PFK3, ATP-dependent 6-phosphofructokinase 3 in Arabidopsis thaliana

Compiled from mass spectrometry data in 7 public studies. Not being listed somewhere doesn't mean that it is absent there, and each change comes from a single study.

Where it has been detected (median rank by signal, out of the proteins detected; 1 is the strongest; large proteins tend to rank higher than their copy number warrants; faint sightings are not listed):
- seed	rank 1800 of 7800 (1 study)
- dry seed	rank 2000 of 2800 (1 study)
- seedling	rank 2600 of 4700 (2 studies, 1100 to 4100)

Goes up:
- G. diazotrophicus PAL5 volatiles (21 days) vs no volatiles, in roots of Arabidopsis thaliana seedlings: 1.7x (n=3)
- nitrogen starvation vs control with nitrogen, in atg5 knockout, in Arabidopsis thaliana plants: 4.4x (n=4)
- nitrogen starvation vs control with nitrogen, in atg7 knockout, in Arabidopsis thaliana plants: 4.2x (n=4)
- nitrogen starvation vs control with nitrogen, in atg8 nine-gene mutant, in Arabidopsis thaliana plants: 3.9x (n=4)

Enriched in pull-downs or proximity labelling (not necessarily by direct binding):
- ACINUS-VENUS-TurboID pull-down vs YFP-TurboID control pull-down, in anti-GFP pull-downs from nucleus-enriched extracts of 10-day-old Arabidopsis thaliana seedlings: quantified only in ACINUS bait (n=3)